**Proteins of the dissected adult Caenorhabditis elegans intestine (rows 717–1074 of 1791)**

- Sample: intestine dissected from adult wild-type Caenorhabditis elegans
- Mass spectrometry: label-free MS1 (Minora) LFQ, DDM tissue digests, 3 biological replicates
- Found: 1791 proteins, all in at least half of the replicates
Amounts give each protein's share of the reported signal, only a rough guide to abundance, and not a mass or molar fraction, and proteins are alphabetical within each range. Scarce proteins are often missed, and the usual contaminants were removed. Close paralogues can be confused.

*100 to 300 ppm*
gene	accession	description
4D656	G5EBI0	Endoplasmic reticulum transmembrane protein
alh-12	Q7Z1Q3	Aldedh domain-containing protein
B0395.3	Q17499	Carn_acyltransf domain-containing protein
B0495.7	Q09216	Putative endoplasmic reticulum metallopeptidase 1-A
C18E9.2	Q18093	Translocation protein SEC62
ccdc-47	Q23382	PAT complex subunit CCDC47
cct-3	Q9N4J8	T-complex protein 1 subunit gamma
CELE_F21D5.7	G5EE80	Signal recognition particle 54 kDa protein
CELE_F32A11.1	O62198	Mitochondrial import inner membrane translocase subunit Tim21
CELE_F44E7.4	O16249	Insulin-degrading enzyme
CELE_R12E2.13	O61793	MIR domain-containing protein
CELE_R148.3	Q8ITY8	DUF4476 domain-containing protein
CELE_T07D3.9	O16725	HotDog ACOT-type domain-containing protein
CELE_T08B1.1	A0A0K3AVV4	MFS domain-containing protein
CELE_T25G12.6	Q22783	VWFA domain-containing protein
CELE_W01A11.1	Q23068	Epoxide hydrolase
CELE_Y25C1A.13	Q9TYL2	Delta(3,5)-Delta(2,4)-dienoyl-CoA isomerase, mitochondrial
cgh-1	Q95YF3	ATP-dependent RNA helicase cgh-1
clec-209	G5EBG4	C-type lectin domain-containing protein
clec-218	Q4W528	C-type LECtin
clec-50	Q9XUL7	C-type LECtin
copa-1	Q9N4H7	Coatomer subunit alpha
dhs-9	Q9N538	DeHydrogenases, Short chain
eif-3.D	P30642	Eukaryotic translation initiation factor 3 subunit D
eif-3.G	Q19706	Eukaryotic translation initiation factor 3 subunit G
eif-3.H	O01974	Eukaryotic translation initiation factor 3 subunit H
erfa-1	O16520	Eukaryotic peptide chain release factor subunit 1
gmpr-1	O16294	GMP reductase
gst-7	P91253	Probable glutathione S-transferase 7
hrg-7	Q18020	Aspartic protease 10
hrpa-1	Q22037	Heterogeneous nuclear ribonucleoprotein A1
idhg-1	Q20049	Isocitrate dehydrogenase
inx-16	O61787	Innexin-16
lam-1	O44565	LAMinin related. See also lmb
lam-2	Q18823	Laminin-like protein lam-2
mrps-14	P49391	Small ribosomal subunit protein uS14m
nduf-7	Q94360	Probable NADH dehydrogenase [ubiquinone] iron-sulfur protein 7, mitochondrial
nspg-10	Q19591	Nematode Specific Peptide family
nucb-1	Q8MQ51	NUCleoBindin homolog
nuo-6	Q23098	NADH dehydrogenase [ubiquinone] 1 beta subcomplex subunit 4
pbs-4	P91477	Proteasome subunit beta type-2
pbs-5	Q9XUV0	Proteasome subunit pbs-5
pgp-9	G5EG58	p-GlycoProtein related
rpn-11	O76577	26S proteasome non-ATPase regulatory subunit 14
rpn-12	Q23449	26S proteasome non-ATPase regulatory subunit 8
rpn-13	Q09289	Proteasomal ubiquitin receptor ADRM1 homolog
sec-24.1	Q19371	Yeast SEC homolog
sip-1	Q20363	Stress-induced protein 1
slc-25a10	G5EE96	Mitochondrial dicarboxylate carrier
slc-25a18.1	Q93540	SLC (SoLute Carrier) homolog
sod-1	P34697	Superoxide dismutase [Cu-Zn]
spp-5	Q86FL8	Saposin B-type domain-containing protein
T25B9.9	Q17761	6-phosphogluconate dehydrogenase, decarboxylating
tbb-1	O17921	Tubulin beta chain
tre-3	F5GUD3	Trehalase
ucr-11	Q8MXI1	Ubiquinol-Cytochrome c oxidoReductase complex
ufm-1	P34661	Ubiquitin-fold modifier 1
ugt-47	Q21706	Putative UDP-glucuronosyltransferase ugt-47
vem-1	Q7YZW5	Protein vem-1
ZK686.3	P34669	Probable dolichyl-diphosphooligosaccharide--protein glycosyltransferase subunit 3

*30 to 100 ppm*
gene	accession	description
aagr-1	Q19004	P-type domain-containing protein
aars-2	O01541	Alanine--tRNA ligase, cytoplasmic
abcf-2	G5EFG4	ABC transporter, class F
abhd-3.2	Q18610	Protein abhd-3.2
acl-2	Q22267	Putative 1-acyl-sn-glycerol-3-phosphate acyltransferase acl-2
acl-7	G5EFP8	Dihydroxyacetone phosphate acyltransferase
acp-5	Q19390	ACid Phosphatase family
algn-5	Q8WSL9	dolichyl-phosphate beta-glucosyltransferase
alh-7	O02266	Aldedh domain-containing protein
alh-9	P46562	Putative aldehyde dehydrogenase family 7 member A1 homolog
alx-1	P34552	Apoptosis-linked gene 2-interacting protein X 1
aly-3	Q21559	FoP_duplication domain-containing protein
aman-1	Q20829	Alpha-mannosidase
aman-2	Q2PJ74	Alpha-mannosidase
ampd-1	A0A2C9C377	AMP deaminase
amt-4	Q17663	Ammonium transporter
arl-1	Q20758	ADP-ribosylation factor-like protein 1
asb-1	Q20053	ATP synthase F(0) complex subunit B1, mitochondrial
asm-3	Q9UAY4	Putative sphingomyelin phosphodiesterase asm-3
atn-1	Q23158	Alpha-actinin, sarcomeric
atx-2	G5ED29	Ataxin-2 homolog
B0272.4	P41942	Uncharacterized protein B0272.4
B0416.5	Q11073	Uncharacterized protein B0416.5
C05D2.8	O45136	DUF3598 domain-containing protein
C06H5.6	G5EDA7	MFS domain-containing protein
C08F8.9	Q7YX96	Uncharacterized protein
C32F10.8	O01685	alanine transaminase
C33F10.14	Q5DX36	Semialdhyde_dh domain-containing protein
C34H4.2	O45143	CUB_2 domain-containing protein
C35B1.5	O45060	Thioredoxin domain-containing protein
C44B7.11	Q18600	Putative endoplasmic reticulum metallopeptidase 1-B
C50F4.1	Q18739	CHK domain-containing protein
C52B11.5	Q18773	NF-kappa-B inhibitor-interacting Ras-like protein 1
C53D5.5	Q9N5V4	Gamma-glutamyltranspeptidase 1
cap-1	P34685	F-actin-capping protein subunit alpha
cat-4	Q19980	GTP cyclohydrolase 1
cdc-42	Q05062	Cell division control protein 42 homolog
CELE_F09C8.1	O01300	Lipase_GDSL domain-containing protein
CELE_F25H2.4	Q93568	MPN domain-containing protein
CELE_F31D4.9	Q9U3H4	NADH dehydrogenase [ubiquinone] 1 alpha subcomplex subunit 1
CELE_F32D8.12	Q8I4K2	FAD-binding PCMH-type domain-containing protein
CELE_F37C4.6	O61196	Amino_oxidase domain-containing protein
CELE_F38A5.2	H2KZA2	TraB domain-containing protein
CELE_F42A10.5	Q20310	Protein CDV3 homolog
CELE_F42A10.7	Q20312	MD-2-related lipid-recognition domain-containing protein
CELE_F44E7.9	O16254	Rab5-interacting protein
CELE_F46C5.9	G5EFD7	WD_REPEATS_REGION domain-containing protein
CELE_F53F4.11	Q20720	Ribosomal L1 domain-containing protein
CELE_F55G11.4	G5EC22	CUB_2 domain-containing protein
CELE_F56A8.3	Q95ZS5	Disease resistance R13L4/SHOC-2-like LRR domain-containing protein
CELE_F56D5.6	Q20881	FK506-binding protein 5-like
CELE_F57C2.5	O62265	Adipocyte plasma membrane-associated protein
CELE_F58G6.7	Q95QD9	Copper transport protein
CELE_H34I24.2	O76672	CUB domain-containing protein
CELE_K04C2.2	Q21210	DNA polymerase V
CELE_R07E4.3	Q21817	Cytochrome b-c1 complex subunit 8
CELE_R09F10.1	Q23030	Papain family cysteine protease
CELE_R53.5	Q22020	Peroxiredoxin-like 2 activated in M-CSF stimulated monocytes
CELE_T01D3.6	G5EDT4	IgGFc-binding protein-like
CELE_T04F3.4	Q22159	EF-hand domain-containing protein
CELE_T05C3.6	H2KZ05	PLD phosphodiesterase domain-containing protein
CELE_T19D12.1	Q22579	VWFA domain-containing protein
CELE_T21C9.6	Q22649	Phosphoenolpyruvate synthase
CELE_T21H3.1	H2KZV5	Lipase_3 domain-containing protein
CELE_T24C12.3	Q22721	PfkB domain-containing protein
CELE_T24H7.9	Q7JPE4	GyrI-like domain-containing protein
CELE_VF13D12L.3	G5EDW8	Malate dehydrogenase
CELE_W04B5.3	H2KZL0	Galectin domain-containing protein
CELE_W04G3.5	Q23166	Pribosyltran_N domain-containing protein
CELE_Y105C5B.15	Q9U309	Purple acid phosphatase
CELE_Y11D7A.10	Q9U2R7	NADH dehydrogenase [ubiquinone] 1 alpha subcomplex subunit 4
CELE_Y41D4A.4	U4PRX8	Transmembrane 9 superfamily member
CELE_Y42H9AR.1	Q9N3Y1	GRASP55_65 domain-containing protein
CELE_Y45G5AL.1	Q8WTM0	Late endosomal/lysosomal adaptor and MAPK and MTOR activator 1
CELE_Y49E10.18	Q9XTU3	Lipase_3 domain-containing protein
CELE_Y55F3AR.2	Q9N357	Thioredoxin domain-containing protein
CELE_Y65B4A.6	Q9BL61	RNA helicase
CELE_Y69A2AR.3	Q95XG6	NADH dehydrogenase [ubiquinone] flavoprotein 3, mitochondrial
CELE_Y71G12B.10	Q95XN1	hydroxymethylglutaryl-CoA lyase
CELE_Y71H10B.1	Q95X21	Cytosolic purine 5'-nucleotidase
CELE_Y71H2AM.11	Q9BL46	M20_dimer domain-containing protein
CELE_ZK1320.9	Q09657	Acetyl-CoA hydrolase
CELE_ZK829.7	Q23624	PKS_ER domain-containing protein
clec-66	O45445	C-type LECtin
coq-5	P34666	2-methoxy-6-polyprenyl-1,4-benzoquinol methylase, mitochondrial
cox-5b	P90849	Cytochrome OXidase assembly protein
cpn-3	O01542	Calponin-homology (CH) domain-containing protein
cpt-5	G5EG54	Carn_acyltransf domain-containing protein
ctc-1	P24893	Cytochrome c oxidase subunit 1
ctsa-4.2	O76725	Carboxypeptidase
cuc-1	G5EE41	Copper chaperone
cwc-15	O45766	Spliceosome-associated protein CWC15 homolog
cyp-37a1	Q9XVA6	CYtochrome P450 family
dad-1	P52872	Dolichyl-diphosphooligosaccharide--protein glycosyltransferase subunit dad-1
dao-5	Q9XVS4	Nucleolar protein dao-5
ddo-2	Q19564	D-aspartate oxidase 2
ddp-1	Q9N408	Mitochondrial import inner membrane translocase subunit Tim8
decr-1.3	Q22230	Probable 2,4-dienoyl-CoA reductase 3 [(3E)-enoyl-CoA-producing]
dhs-14	Q9N5G3	DeHydrogenases, Short chain
dhs-18	Q18639	DeHydrogenases, Short chain
dhs-30	Q65ZI3	Rhodanese domain-containing protein
dkc-1	O17919	Putative H/ACA ribonucleoprotein complex subunit 4
dlat-2	O45279	2-oxoacid_dh domain-containing protein
dnc-2	Q09248	Probable dynactin subunit 2
dnj-12	O45502	DNaJ domain (Prokaryotic heat shock protein)
dnj-13	Q20774	J domain-containing protein
dnj-19	O16303	DNaJ domain (Prokaryotic heat shock protein)
dpm-1	Q9TYJ7	Dolichol-phosphate mannosyltransferase subunit 1
dpy-11	G5EC91	Thioredoxin domain-containing protein
dss-1	Q95Y72	Probable 26S proteasome complex subunit dss-1
ech-5	O45106	Enoyl-CoA Hydratase
ech-7	Q9NEZ8	Enoyl-CoA Hydratase
eif-1.a	Q9TXU7	Eukaryotic translation initiation factor 4C
eif-2alpha	Q9BKU3	Eukaryotic translation initiation factor 2 subunit 1
eif-2beta	Q21230	Eukaryotic translation initiation factor 2 subunit 2
eif-2gamma	Q95XR0	protein-synthesizing GTPase
eif-3.E	O61820	Eukaryotic translation initiation factor 3 subunit E
eif-3.I	Q965S8	Eukaryotic translation initiation factor 3 subunit I
eif-3.j	Q9XWP7	Eukaryotic translation initiation factor 3 30 kDa subunit
elo-2	Q9XVQ9	Long chain fatty acid elongase 2
emc-1	H2L0C0	ER membrane protein complex subunit 1
emc-2	O76630	ER membrane protein complex subunit 2
erfa-3	O45622	Tr-type G domain-containing protein
F13E6.1	P55326	Uncharacterized protein F13E6.1
F27D4.4	Q93618	Zinc finger CCCH domain-containing protein 15 homolog
F35C8.5	Q20027	Cholesterol 25-hydroxylase-like protein
F45G2.8	O62250	Mitochondrial import inner membrane translocase subunit tim-16
F53E2.2	Q07750	Actin-depolymerizing factor 1, isoforms a/b
faah-2	Q17447	Amidase domain-containing protein
faah-3	O45089	Amidase domain-containing protein
faah-4	Q9U217	Monoglyceride lipase faah-4
fah-1	Q94272	Fumarylacetoacetase
famh-136	P30629	FAM161 homolog famh-136
far-6	Q9XUB7	Fatty Acid/Retinol binding protein
fat-7	G5EGH6	Delta(9)-fatty-acid desaturase fat-7
fbp-1	G5EBJ7	fructose-bisphosphatase
fce-1	Q9XVE5	CAAX prenyl protease 1 homolog
fkb-2	Q9U2Q8	peptidylprolyl isomerase
fkb-6	O45418	peptidylprolyl isomerase
fpn-1.1	Q8IA95	Solute carrier family 40 member
gale-1	Q564Q1	UDP-glucose 4-epimerase
gcp-2.1	P91406	Glutamate carboxypeptidase 2 homolog
gdi-1	Q2V4S2	Rab GDP dissociation inhibitor
gfi-1	Q94246	GEI-4 (Four) Interacting protein
gfm-1	Q9XV52	Elongation factor G, mitochondrial
glh-1	P34689	ATP-dependent RNA helicase glh-1
gln-3	Q9U307	Glutamine synthetase
glo-1	G5EBF0	Ras-related protein Rab
glrx-5	Q9XTU9	Glutaredoxin domain-containing protein
gly-5	Q95ZJ1	Polypeptide N-acetylgalactosaminyltransferase 5
gmps-1	Q09580	Probable GMP synthase [glutamine-hydrolyzing]
goa-1	P51875	Guanine nucleotide-binding protein G(o) subunit alpha
golg-4	A0A3P6PCP8	GRIP domain-containing protein
got-2.1	O01804	Aspartate aminotransferase
gpc-2	G5ECT6	G protein gamma domain-containing protein
gpdh-2	P34517	Probable glycerol-3-phosphate dehydrogenase 2
gpi-1	Q7K707	Glucose-6-phosphate isomerase
gst-26	Q9NAB4	Glutathione S-Transferase
gst-27	Q9NAB3	Glutathione S-Transferase
gyf-1	Q09237	GYF domain-containing protein gyf-1
hip-1	G5EE04	STI1 domain-containing protein
his-4	Q27894	Histone H2B 2
hmt-1	G5EFD4	Heavy metal tolerance factor 1
hprt-1	Q9NF11	Hypoxanthine phosphoribosyltransferase
hsp-17	Q20660	SHSP domain-containing protein
hsp-75	Q2L6Y6	HATPase_c domain-containing protein
idh-2	O17643	Isocitrate dehydrogenase
ifc-1	O45168	Intermediate filament protein ifc-1
ifd-1	Q86DC6	Intermediate filament protein ifd-1
ifd-2	Q19782	Intermediate filament protein ifd-2
iff-1	P34563	Eukaryotic translation initiation factor 5A-1
ile-2	Q22170	L-type lectin-like domain-containing protein
itr-1	Q9Y0A1	Inositol 1,4,5-trisphosphate receptor itr-1
ivns-1	Q21854	BTB domain-containing protein
K05C4.2	Q9XUU9	Protein jagunal homolog
K12H4.5	P34526	Uncharacterized protein K12H4.5
lact-3	Q21569	Beta-lactamase domain-containing protein
lap-1	P34629	Leucine aminopeptidase 1
lbp-3	Q20222	Fatty acid-binding protein homolog 3
lec-10	G5EBV4	Galectin
lec-9	G5EC10	Galectin
lev-11	Q22866	Tropomyosin isoforms a/b/d/f
lipl-5	O61866	Lipase lipl-5
lmtr-2	Q9N2U6	Ragulator complex protein LAMTOR2 homolog
lpd-9	Q22641	LiPid Depleted
maph-1.2	A9UJN7	Microtubule-Associated Protein Homolog
mev-1	P41956	Succinate dehydrogenase cytochrome b560 subunit, mitochondrial
mig-6	O76840	Papilin
mlc-5	Q9XVI9	Myosin-2 essential light chain
mma-1	Q17974	Leucine-rich PPR motif-containing protein, mitochondrial
mmcm-1	Q23381	Probable methylmalonyl-CoA mutase, mitochondrial
mppa-1	Q95XN2	Mitochondrial-processing peptidase subunit alpha
mpst-3	H9G340	MercaptoPyruvate SulfurTransferase homolog
mrpl-12	O18180	Mitochondrial Ribosomal Protein, Large
mrpl-44	P34384	Large ribosomal subunit protein mL44
mrps-27	G5ECC9	Ig-like domain-containing protein
mrps-28	Q9XWP0	Mitochondrial Ribosomal Protein, Small
msi-1	G5EFS2	RNA-binding protein Musashi homolog 1
mtch-1	H2KYJ5	MiTochondrial Carrier Homolog
mtss-1	P34496	Single-stranded DNA-binding protein, mitochondrial
mtx-2	P34599	Metaxin-2 homolog
nduo-1	P24887	NADH-ubiquinone oxidoreductase chain 1
nfs-1	O61741	cysteine desulfurase
nkat-3	Q8MP09	Aminotran_1_2 domain-containing protein
nlp-36	Q03561	Neuropeptide-like peptide 36
nog-1	O44411	Nucleolar GTP-binding protein 1
nola-3	Q9XVR8	Putative H/ACA ribonucleoprotein complex subunit 3
npp-9	Q86G90	Nuclear Pore complex Protein
nrf-5	Q93796	Nose resistant to fluoxetine protein 5
nrf-6	Q09225	Nose resistant to fluoxetine protein 6
nst-1	Q21086	Guanine nucleotide-binding protein-like 3 homolog
nsun-1	Q9TYV5	26S rRNA (cytosine-C(5))-methyltransferase nsun-1
nuo-3	O18236	NADH Ubiquinone Oxidoreductase
pab-2	Q19579	Polyadenylate-binding protein
papl-1	Q19553	Purple acid phosphatase
paqr-1	Q94177	Progestin and adipoQ receptor-like protein 1
pbs-3	Q23237	Proteasome subunit beta type-3
perm-2	O44145	PERMeable eggshell
perm-4	O44144	PERMeable eggshell
pgam-5	Q09422	Serine/threonine-protein phosphatase Pgam5, mitochondrial
pho-14	O17373	Intestinal acid PHOsphatase
pmp-4	O45730	Peroxisomal Membrane Protein related
pmt-1	Q23552	Phosphoethanolamine N-methyltransferase 1
ppm-2	P49596	Probable protein phosphatase 2C T23F11.1
ppw-1	Q86NJ8	Piwi-like protein
pqn-59	O61708	Prion-like (glutamine/asparagine-rich) domain bearing protein pqn-59
prmt-1	Q9U2X0	Protein arginine N-methyltransferase 1
prx-11	O62103	PeRoXisome assembly factor
prx-14	Q93930	Peroxisomal membrane protein PEX14
prx-3	Q18028	Peroxisomal assembly protein PEX3
psme-3	Q95PZ7	ProteaSoME activator subunit
ptr-21	Q9N2Z6	SSD domain-containing protein
pud-3	G5EEV5	5C820
pygl-1	Q9N5U1	Alpha-1,4 glucan phosphorylase
rab-35	Q9U2C3	RAB family
rab-6.1	P34213	Ras-related protein rab-6.1
rab-6.2	Q22782	Ras-related protein rab-6.2
rad-23	Q23451	UV excision repair protein RAD23
ran-1	O17915	GTP-binding nuclear protein ran-1
rbm-28	O62325	RNA Binding Motif protein homolog
rbm-3.1	O45712	RRM domain-containing protein
rmd-2	Q8MQB5	TPR_REGION domain-containing protein
rml-1	Q9XUS5	UTP--glucose-1-phosphate uridylyltransferase
rnp-4	Q21832	RNA-binding protein rnp-4
rpn-10	O61742	26S proteasome non-ATPase regulatory subunit 4
rpn-5	Q19324	PCI domain-containing protein
rpn-7	Q20585	26S proteasome non-ATPase regulatory subunit 6
rrsr-1	Q9XVT0	Ribosome biogenesis regulatory protein homolog
rsp-2	Q23120	Probable splicing factor, arginine/serine-rich 2
scav-4	Q19344	SCAVenger receptor (CD36 family) related
sco-1	Q17557	SCO (Yeast Suppressor of Cytochrome Oxidase deficiency) homolog
scpl-4	Q22647	Mitochondrial import inner membrane translocase subunit TIM50
sec-11	Q9N3D0	Signal peptidase complex catalytic subunit SEC11
sec-22	Q94241	Yeast SEC homolog
sel-9	O17528	Suppressor/enhancer of lin-12 protein 9
selt-1.1	Q9U3N5	Thioredoxin reductase-like selenoprotein T homolog selt-1.1
sfxn-1.5	Q22161	Sidoreflexin
sgt-1	Q21746	SGTA_dimer domain-containing protein
slc-36.2	G4SQY7	Aa_trans domain-containing protein
snb-1	O02495	Synaptobrevin-1
snr-4	Q18786	Probable small nuclear ribonucleoprotein Sm D2
snr-7	Q9N4G9	Probable small nuclear ribonucleoprotein G
spg-7	Q9N3T5	AFG3-like protein spg-7
spp-14	Q2XN18	Saposin B-type domain-containing protein
sti-1	O16259	Stress-induced-phosphoprotein 1
stt-3	P46975	Dolichyl-diphosphooligosaccharide--protein glycosyltransferase subunit stt-3
sur-5	Q21166	Acetoacetyl-CoA synthetase
taap-1	Q21525	TAil-Anchored Protein
tars-1	P52709	Threonine--tRNA ligase, cytoplasmic
tba-4	G5EDD4	Tubulin alpha chain
tba-7	O18154	Tubulin alpha chain
thn-1	Q19874	THaumatiN family
tin-13	O45319	Mitochondrial import inner membrane translocase subunit tim-13
tmem-120	O76687	TMEM (Human TransMEMbrane protein) homolog
tomm-22	O17287	Mitochondrial import receptor subunit TOM22 homolog
tomm-40	Q18090	Mitochondrial import receptor subunit TOM40 homolog
tspo-1	C7FZU5	TranSlocator PrOtein homolog
uba-5	P91430	Ubiquitin-like modifier-activating enzyme 5
ubql-1	G5EFF7	Ubiquilin
ubxn-1	Q9TXH9	UBX domain-containing protein 1
ufbp-1	P34623	DDRGK domain-containing protein 1
ufl-1	Q17750	E3 UFM1-protein ligase 1 homolog
ugt-19	Q9TYY5	glucuronosyltransferase
ugt-29	H2L0C9	glucuronosyltransferase
ugt-48	Q18081	Putative UDP-glucuronosyltransferase ugt-48
ugt-5	Q23336	UDP-glucuronosyltransferase
unc-32	P30628	V-type proton ATPase 116 kDa subunit a 1
vbh-1	Q65XX1	RNA helicase
wars-1	G5EDY2	tryptophan--tRNA ligase
Y43F8C.13	Q9XWN7	Nucleoside hydrolase
Y48A6B.3	Q9XXD4	Putative H/ACA ribonucleoprotein complex subunit 2-like protein
Y92H12BR.3	Q9BPN8	Uncharacterized protein Y92H12BR.3
yop-1	Q9N4G8	Receptor expression-enhancing protein
zig-11	Q9BPN5	Ig-like domain-containing protein
ZK1307.1	Q09359	Uncharacterized protein ZK1307.1
ZK550.6	O62515	Probable phytanoyl-CoA dioxygenase
ZK673.2	Q09629	Probable adenylate kinase isoenzyme ZK673.2
ztf-7	Q20448	Zinc finger protein ztf-7